# Lipophilic metabolites of cooked pectoralis profundus from grain-finished Black Angus cattle (late-eluting positive-mode LC-MS)

Brisket muscle (pectoralis profundus) came from Black Angus cattle that were finished on grain in a feedlot for about 130 days and slaughtered at 18 to 22 months. The muscle was ground and cooked to an internal 71 °C before analysis. This chromatographic mode captures the more hydrophobic compounds, including long-chain acylcarnitines, sterols, tocopherols and sphingoid bases.

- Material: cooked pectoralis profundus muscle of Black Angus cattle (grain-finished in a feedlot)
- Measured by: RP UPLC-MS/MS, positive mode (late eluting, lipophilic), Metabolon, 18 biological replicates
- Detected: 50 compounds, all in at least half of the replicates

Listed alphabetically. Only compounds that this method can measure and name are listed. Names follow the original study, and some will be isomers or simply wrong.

- 7-Ketocholesterol
- alpha-Tocopherol
- CAR 10:0
- CAR 10:0;OH
- CAR 10:1
- CAR 11:1
- CAR 12:0
- CAR 12:1
- CAR 14:0
- CAR 14:1 (tentative)
- CAR 16:0
- CAR 16:0;OH
- CAR 16:1 (tentative)
- CAR 17:0 (tentative)
- CAR 18:0
- CAR 18:1
- CAR 18:1;OH
- CAR 18:2 (tentative)
- CAR 18:3 (tentative)
- CAR 20:0 (tentative)
- CAR 20:1 (tentative)
- CAR 20:2 (tentative)
- CAR 20:3 (tentative)
- CAR 20:4
- CAR 22:0 (tentative)
- CAR 22:1 (tentative)
- CAR 22:2 (tentative)
- CAR 22:3 (tentative)
- CAR 22:4 (tentative)
- CAR 22:5 (tentative)
- CAR 24:0 (tentative)
- CAR 24:1 (tentative)
- CAR 24:2 (tentative)
- CAR 8:0
- CAR 9:0
- Cholest-4-en-3-one
- Cholesterol
- cis-3,4-Methyleneheptanoylcarnitine
- gamma-Tocopherol or beta-Tocopherol
- LPS 18:0 (tentative)
- Oleoyl ethanolamide
- Palmitoyl ethanolamide
- PS 18:0/20:4
- PS 18:0_18:1
- PS 18:0_20:3 (tentative)
- PS 18:0_22:5 (tentative)
- Sphingadienine
- Sphinganine
- Sphingosine
- Stearoyl ethanolamide

Most entries are medium- to very-long-chain acylcarnitines, the activated forms of fatty acids on their way into mitochondria for β-oxidation. Cholesterol appears alongside 7-ketocholesterol, an oxidation product that forms readily when meat is cooked. Alpha-tocopherol, the main vitamin E form in animal tissue, was also detected.